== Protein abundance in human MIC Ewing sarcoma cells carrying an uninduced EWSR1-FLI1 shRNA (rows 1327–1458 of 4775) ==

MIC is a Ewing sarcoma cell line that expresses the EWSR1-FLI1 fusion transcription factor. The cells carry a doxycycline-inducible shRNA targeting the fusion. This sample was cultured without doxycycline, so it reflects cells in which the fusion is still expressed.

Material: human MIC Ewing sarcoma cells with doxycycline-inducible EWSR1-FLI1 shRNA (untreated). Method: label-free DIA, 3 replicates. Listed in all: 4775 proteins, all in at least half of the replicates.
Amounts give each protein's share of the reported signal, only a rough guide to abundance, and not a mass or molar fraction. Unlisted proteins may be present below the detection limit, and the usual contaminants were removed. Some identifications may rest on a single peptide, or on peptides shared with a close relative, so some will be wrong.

{"rank": 1327, "gene_name": "SMARCE1", "protein": "SWI/SNF-related matrix-associated actin-dependent regulator of chromatin subfamily E member 1", "share (ppm)": 110}
{"rank": 1328, "gene_name": "HMCN1", "protein": "Hemicentin-1", "share (ppm)": 110}
{"rank": 1329, "gene_name": "PPP1R8", "protein": "Nuclear inhibitor of protein phosphatase 1", "share (ppm)": 110}
{"rank": 1330, "gene_name": "AGPS", "protein": "Alkyldihydroxyacetonephosphate synthase, peroxisomal", "share (ppm)": 110}
{"rank": 1331, "gene_name": "PSMD7", "protein": "26S proteasome non-ATPase regulatory subunit 7", "share (ppm)": 110}
{"rank": 1332, "gene_name": "BLMH", "protein": "Bleomycin hydrolase", "share (ppm)": 110}
{"rank": 1333, "gene_name": "WAPL", "protein": "Wings apart-like protein homolog", "share (ppm)": 110}
{"rank": 1334, "gene_name": "AIMP2", "protein": "Aminoacyl tRNA synthase complex-interacting multifunctional protein 2", "share (ppm)": 100}
{"rank": 1335, "gene_name": "HOOK3", "protein": "Protein Hook homolog 3", "share (ppm)": 100}
{"rank": 1336, "gene_name": "MRTO4", "protein": "mRNA turnover protein 4 homolog", "share (ppm)": 100}
{"rank": 1337, "gene_name": "MCTS1", "protein": "Malignant T-cell-amplified sequence 1", "share (ppm)": 100}
{"rank": 1338, "gene_name": "PPME1", "protein": "Protein phosphatase methylesterase 1", "share (ppm)": 100}
{"rank": 1339, "gene_name": "BMS1", "protein": "Ribosome biogenesis protein BMS1 homolog", "share (ppm)": 100}
{"rank": 1340, "gene_name": "TOPBP1", "protein": "DNA topoisomerase 2-binding protein 1", "share (ppm)": 100}
{"rank": 1341, "gene_name": "PTK7", "protein": "Inactive tyrosine-protein kinase 7", "share (ppm)": 100}
{"rank": 1342, "gene_name": "ENOPH1", "protein": "Enolase-phosphatase E1", "share (ppm)": 100}
{"rank": 1343, "gene_name": "LPCAT1", "protein": "Lysophosphatidylcholine acyltransferase 1", "share (ppm)": 100}
{"rank": 1344, "gene_name": "ACP1", "protein": "Low molecular weight phosphotyrosine protein phosphatase", "share (ppm)": 100}
{"rank": 1345, "gene_name": "RANBP3", "protein": "Ran-binding protein 3", "share (ppm)": 100}
{"rank": 1346, "gene_name": "SNU13", "protein": "NHP2-like protein 1", "share (ppm)": 100}
{"rank": 1347, "gene_name": "ASMTL", "protein": "Probable bifunctional dTTP/UTP pyrophosphatase/methyltransferase protein", "share (ppm)": 100}
{"rank": 1348, "gene_name": "BDH2", "protein": "Dehydrogenase/reductase SDR family member 6", "share (ppm)": 100}
{"rank": 1349, "gene_name": "RAE1", "protein": "mRNA export factor RAE1", "share (ppm)": 100}
{"rank": 1350, "gene_name": "ME2", "protein": "NAD-dependent malic enzyme, mitochondrial", "share (ppm)": 100}
{"rank": 1351, "gene_name": "EIF2S3", "protein": "Eukaryotic translation initiation factor 2 subunit 3", "share (ppm)": 100}
{"rank": 1352, "gene_name": "NDUFS1", "protein": "NADH-ubiquinone oxidoreductase 75 kDa subunit, mitochondrial", "share (ppm)": 100}
{"rank": 1353, "gene_name": "FKBP8", "protein": "Peptidyl-prolyl cis-trans isomerase FKBP8", "share (ppm)": 100}
{"rank": 1354, "gene_name": "XPNPEP1", "protein": "Xaa-Pro aminopeptidase 1", "share (ppm)": 100}
{"rank": 1355, "gene_name": "SMARCA1", "protein": "SWI/SNF-related matrix-associated actin-dependent regulator of chromatin subfamily A member 1", "share (ppm)": 100}
{"rank": 1356, "gene_name": "NEDD4L", "protein": "E3 ubiquitin-protein ligase NEDD4-like", "share (ppm)": 100}
{"rank": 1357, "gene_name": "SEC23A", "protein": "Protein transport protein Sec23A", "share (ppm)": 100}
{"rank": 1358, "gene_name": "CTBP1", "protein": "C-terminal-binding protein 1", "share (ppm)": 100}
{"rank": 1359, "gene_name": "RAB21", "protein": "Ras-related protein Rab-21", "share (ppm)": 100}
{"rank": 1360, "gene_name": "NFASC", "protein": "Neurofascin", "share (ppm)": 100}
{"rank": 1361, "gene_name": "CRNKL1", "protein": "Crooked neck-like protein 1", "share (ppm)": 100}
{"rank": 1362, "gene_name": "NUP107", "protein": "Nuclear pore complex protein Nup107", "share (ppm)": 100}
{"rank": 1363, "gene_name": "ATAD3A", "protein": "ATPase family AAA domain-containing protein 3A", "share (ppm)": 100}
{"rank": 1364, "gene_name": "ANKRA2", "protein": "Ankyrin repeat family A protein 2", "share (ppm)": 100}
{"rank": 1365, "gene_name": "YLPM1", "protein": "YLP motif-containing protein 1", "share (ppm)": 100}
{"rank": 1366, "gene_name": "NUP160", "protein": "Nuclear pore complex protein Nup160", "share (ppm)": 100}
{"rank": 1367, "gene_name": "KPNA6", "protein": "Importin subunit alpha-7", "share (ppm)": 100}
{"rank": 1368, "gene_name": "DNAAF5", "protein": "Dynein axonemal assembly factor 5", "share (ppm)": 100}
{"rank": 1369, "gene_name": "PRKCB", "protein": "Protein kinase C beta type", "share (ppm)": 100}
{"rank": 1370, "gene_name": "FTSJ3", "protein": "pre-rRNA 2'-O-ribose RNA methyltransferase FTSJ3", "share (ppm)": 100}
{"rank": 1371, "gene_name": "UBFD1", "protein": "Ubiquitin domain-containing protein UBFD1", "share (ppm)": 99}
{"rank": 1372, "gene_name": "CEP350", "protein": "Centrosome-associated protein 350", "share (ppm)": 99}
{"rank": 1373, "gene_name": "GFUS", "protein": "GDP-L-fucose synthase", "share (ppm)": 99}
{"rank": 1374, "gene_name": "TNRC6A", "protein": "Trinucleotide repeat-containing gene 6A protein", "share (ppm)": 99}
{"rank": 1375, "gene_name": "EIF4G3", "protein": "Eukaryotic translation initiation factor 4 gamma 3", "share (ppm)": 99}
{"rank": 1376, "gene_name": "CDC40", "protein": "Pre-mRNA-processing factor 17", "share (ppm)": 99}
{"rank": 1377, "gene_name": "PLPBP", "protein": "Pyridoxal phosphate homeostasis protein", "share (ppm)": 99}
{"rank": 1378, "gene_name": "LRRFIP1", "protein": "Leucine-rich repeat flightless-interacting protein 1", "share (ppm)": 99}
{"rank": 1379, "gene_name": "GNL1", "protein": "Guanine nucleotide-binding protein-like 1", "share (ppm)": 99}
{"rank": 1380, "gene_name": "UGP2", "protein": "UTP--glucose-1-phosphate uridylyltransferase", "share (ppm)": 99}
{"rank": 1381, "gene_name": "EBNA1BP2", "protein": "Probable rRNA-processing protein EBP2", "share (ppm)": 99}
{"rank": 1382, "gene_name": "DTYMK", "protein": "Thymidylate kinase", "share (ppm)": 98}
{"rank": 1383, "gene_name": "GNB2", "protein": "Guanine nucleotide-binding protein G(I)/G(S)/G(T) subunit beta-2", "share (ppm)": 98}
{"rank": 1384, "gene_name": "ASCC3", "protein": "Activating signal cointegrator 1 complex subunit 3", "share (ppm)": 98}
{"rank": 1385, "gene_name": "NIPSNAP2", "protein": "Protein NipSnap homolog 2", "share (ppm)": 98}
{"rank": 1386, "gene_name": "CUL1", "protein": "Cullin-1", "share (ppm)": 98}
{"rank": 1387, "gene_name": "PCYOX1", "protein": "Prenylcysteine oxidase 1", "share (ppm)": 98}
{"rank": 1388, "gene_name": "PSPH", "protein": "Phosphoserine phosphatase", "share (ppm)": 98}
{"rank": 1389, "gene_name": "TGFBI", "protein": "Transforming growth factor-beta-induced protein ig-h3", "share (ppm)": 98}
{"rank": 1390, "gene_name": "NUP54", "protein": "Nucleoporin p54", "share (ppm)": 98}
{"rank": 1391, "gene_name": "ALDH16A1", "protein": "Aldehyde dehydrogenase family 16 member A1", "share (ppm)": 98}
{"rank": 1392, "gene_name": "PDAP1", "protein": "28 kDa heat- and acid-stable phosphoprotein", "share (ppm)": 98}
{"rank": 1393, "gene_name": "TIMM50", "protein": "Mitochondrial import inner membrane translocase subunit TIM50", "share (ppm)": 98}
{"rank": 1394, "gene_name": "KANK2", "protein": "KN motif and ankyrin repeat domain-containing protein 2", "share (ppm)": 98}
{"rank": 1395, "gene_name": "ERLIN2", "protein": "Erlin-2", "share (ppm)": 97}
{"rank": 1396, "gene_name": "AFDN", "protein": "Afadin", "share (ppm)": 97}
{"rank": 1397, "gene_name": "UTP11", "protein": "Probable U3 small nucleolar RNA-associated protein 11", "share (ppm)": 97}
{"rank": 1398, "gene_name": "FAF2", "protein": "FAS-associated factor 2", "share (ppm)": 97}
{"rank": 1399, "gene_name": "VASP", "protein": "Vasodilator-stimulated phosphoprotein", "share (ppm)": 97}
{"rank": 1400, "gene_name": "NCOA5", "protein": "Nuclear receptor coactivator 5", "share (ppm)": 97}
{"rank": 1401, "gene_name": "PPM1B", "protein": "Protein phosphatase 1B", "share (ppm)": 97}
{"rank": 1402, "gene_name": "DMD", "protein": "Dystrophin", "share (ppm)": 97}
{"rank": 1403, "gene_name": "NCLN", "protein": "BOS complex subunit NCLN", "share (ppm)": 97}
{"rank": 1404, "gene_name": "GNPDA1", "protein": "Glucosamine-6-phosphate deaminase 1", "share (ppm)": 97}
{"rank": 1405, "gene_name": "PFDN4", "protein": "Prefoldin subunit 4", "share (ppm)": 97}
{"rank": 1406, "gene_name": "PRPF4", "protein": "U4/U6 small nuclear ribonucleoprotein Prp4", "share (ppm)": 97}
{"rank": 1407, "gene_name": "SCAMP2", "protein": "Secretory carrier-associated membrane protein 2", "share (ppm)": 97}
{"rank": 1408, "gene_name": "GOLGB1", "protein": "Golgin subfamily B member 1", "share (ppm)": 96}
{"rank": 1409, "gene_name": "CHMP4B", "protein": "Charged multivesicular body protein 4b", "share (ppm)": 96}
{"rank": 1410, "gene_name": "UBXN7", "protein": "UBX domain-containing protein 7", "share (ppm)": 96}
{"rank": 1411, "gene_name": "PTPN11", "protein": "Tyrosine-protein phosphatase non-receptor type 11", "share (ppm)": 96}
{"rank": 1412, "gene_name": "HTATSF1", "protein": "17S U2 SnRNP complex component HTATSF1", "share (ppm)": 96}
{"rank": 1413, "gene_name": "PPP6R3", "protein": "Serine/threonine-protein phosphatase 6 regulatory subunit 3", "share (ppm)": 96}
{"rank": 1414, "gene_name": "CYP4F22", "protein": "Ultra-long-chain fatty acid omega-hydroxylase", "share (ppm)": 96}
{"rank": 1415, "gene_name": "RAB18", "protein": "Ras-related protein Rab-18", "share (ppm)": 96}
{"rank": 1416, "gene_name": "EIF2B3", "protein": "Translation initiation factor eIF2B subunit gamma", "share (ppm)": 96}
{"rank": 1417, "gene_name": "UBE2V1", "protein": "Ubiquitin-conjugating enzyme E2 variant 1", "share (ppm)": 96}
{"rank": 1418, "gene_name": "CUL4B", "protein": "Cullin-4B", "share (ppm)": 96}
{"rank": 1419, "gene_name": "HSD17B12", "protein": "Very-long-chain 3-oxoacyl-CoA reductase", "share (ppm)": 96}
{"rank": 1420, "gene_name": "MYG1", "protein": "MYG1 exonuclease", "share (ppm)": 96}
{"rank": 1421, "gene_name": "MTHFD1L", "protein": "Monofunctional C1-tetrahydrofolate synthase, mitochondrial", "share (ppm)": 95}
{"rank": 1422, "gene_name": "PQBP1", "protein": "Polyglutamine-binding protein 1", "share (ppm)": 95}
{"rank": 1423, "gene_name": "SCAF4", "protein": "SR-related and CTD-associated factor 4", "share (ppm)": 95}
{"rank": 1424, "gene_name": "TMEM43", "protein": "Transmembrane protein 43", "share (ppm)": 95}
{"rank": 1425, "gene_name": "LYAR", "protein": "Cell growth-regulating nucleolar protein", "share (ppm)": 95}
{"rank": 1426, "gene_name": "CDV3", "protein": "Protein CDV3 homolog", "share (ppm)": 95}
{"rank": 1427, "gene_name": "TIMM44", "protein": "Mitochondrial import inner membrane translocase subunit TIM44", "share (ppm)": 95}
{"rank": 1428, "gene_name": "PPP4R2", "protein": "Serine/threonine-protein phosphatase 4 regulatory subunit 2", "share (ppm)": 95}
{"rank": 1429, "gene_name": "GNE", "protein": "Bifunctional UDP-N-acetylglucosamine 2-epimerase/N-acetylmannosamine kinase", "share (ppm)": 95}
{"rank": 1430, "gene_name": "PMPCB", "protein": "Mitochondrial-processing peptidase subunit beta", "share (ppm)": 95}
{"rank": 1431, "gene_name": "NUDT1", "protein": "Oxidized purine nucleoside triphosphate hydrolase", "share (ppm)": 95}
{"rank": 1432, "gene_name": "NUP43", "protein": "Nucleoporin Nup43", "share (ppm)": 94}
{"rank": 1433, "gene_name": "BOD1L1", "protein": "Biorientation of chromosomes in cell division protein 1-like 1", "share (ppm)": 94}
{"rank": 1434, "gene_name": "ADK", "protein": "Adenosine kinase", "share (ppm)": 94}
{"rank": 1435, "gene_name": "RO60", "protein": "RNA-binding protein RO60", "share (ppm)": 94}
{"rank": 1436, "gene_name": "CUL3", "protein": "Cullin-3", "share (ppm)": 94}
{"rank": 1437, "gene_name": "ADSS2", "protein": "Adenylosuccinate synthetase isozyme 2", "share (ppm)": 94}
{"rank": 1438, "gene_name": "AIP", "protein": "AH receptor-interacting protein", "share (ppm)": 94}
{"rank": 1439, "gene_name": "UBE2M", "protein": "NEDD8-conjugating enzyme Ubc12", "share (ppm)": 94}
{"rank": 1440, "gene_name": "ABCD3", "protein": "ATP-binding cassette sub-family D member 3", "share (ppm)": 94}
{"rank": 1441, "gene_name": "TRIM25", "protein": "E3 ubiquitin/ISG15 ligase TRIM25", "share (ppm)": 94}
{"rank": 1442, "gene_name": "CELF1", "protein": "CUGBP Elav-like family member 1", "share (ppm)": 94}
{"rank": 1443, "gene_name": "GIT1", "protein": "ARF GTPase-activating protein GIT1", "share (ppm)": 94}
{"rank": 1444, "gene_name": "TNPO2", "protein": "Transportin-2", "share (ppm)": 94}
{"rank": 1445, "gene_name": "ARF5", "protein": "ADP-ribosylation factor 5", "share (ppm)": 94}
{"rank": 1446, "gene_name": "FAM167B", "protein": "Protein FAM167B", "share (ppm)": 93}
{"rank": 1447, "gene_name": "ZC3H11A", "protein": "Zinc finger CCCH domain-containing protein 11A", "share (ppm)": 93}
{"rank": 1448, "gene_name": "DENND5A", "protein": "DENN domain-containing protein 5A", "share (ppm)": 93}
{"rank": 1449, "gene_name": "CASP3", "protein": "Caspase-3", "share (ppm)": 93}
{"rank": 1450, "gene_name": "P4HA1", "protein": "Prolyl 4-hydroxylase subunit alpha-1", "share (ppm)": 93}
{"rank": 1451, "gene_name": "BRIX1", "protein": "Ribosome biogenesis protein BRX1 homolog", "share (ppm)": 93}
{"rank": 1452, "gene_name": "AP1B1", "protein": "AP-1 complex subunit beta-1", "share (ppm)": 93}
{"rank": 1453, "gene_name": "PPM1F", "protein": "Protein phosphatase 1F", "share (ppm)": 93}
{"rank": 1454, "gene_name": "APP", "protein": "Amyloid-beta precursor protein", "share (ppm)": 93}
{"rank": 1455, "gene_name": "ROCK2", "protein": "Rho-associated protein kinase 2", "share (ppm)": 93}
{"rank": 1456, "gene_name": "EPPK1", "protein": "Epiplakin", "share (ppm)": 93}
{"rank": 1457, "gene_name": "MPST", "protein": "3-mercaptopyruvate sulfurtransferase", "share (ppm)": 93}
{"rank": 1458, "gene_name": "ATP6V1E1", "protein": "V-type proton ATPase subunit E 1", "share (ppm)": 93}